**isdH (Iron-regulated surface determinant protein H), Staphylococcus aureus**

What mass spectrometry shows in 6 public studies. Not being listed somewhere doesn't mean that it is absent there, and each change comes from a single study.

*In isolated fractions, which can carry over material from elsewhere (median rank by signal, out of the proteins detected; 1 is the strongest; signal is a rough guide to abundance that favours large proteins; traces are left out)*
- cultured cells, culture medium — rank 200 of 1400 (1 study)

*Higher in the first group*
- pooled human serum (2 h) vs RPMI 1640 medium (2 h) [Staphylococcus aureus strain BPH2819 cultured cells]: 2.1× (n=6)
- 500 µM 2,2-dipyridyl (6 h) vs untreated [Staphylococcus aureus USA300 LAC wild-type cells grown in TSB]: 2.1× (n=3)
- 6 µM L15 (5 h) vs DMSO [Staphylococcus aureus USA300 Lac (JE2) cells]: 2.8× (n=4)
- growth in milk vs growth on bovine serum [Staphylococcus aureus JE2 (MRSA) cultures grown on agar]: 11× (n=5)

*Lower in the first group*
- 16 h vs 3 h of growth [secreted proteins from Staphylococcus aureus USA300 LAC cultures grown in TSB]: 2.9× (n=4)
- growth on bovine serum vs growth on BHI [Staphylococcus aureus JE2 (MRSA) cultures grown on agar]: 61× (n=5)
- growth in milk vs growth on BHI [Staphylococcus aureus JE2 (MRSA) cultures grown on agar]: 5.1× (n=5)

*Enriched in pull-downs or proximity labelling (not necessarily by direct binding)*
- PL11 probe enrichment vs DMSO [probe-labelled proteins enriched from live Staphylococcus aureus USA300 TnpdxS cells]: quantified only in PL11 (n=3)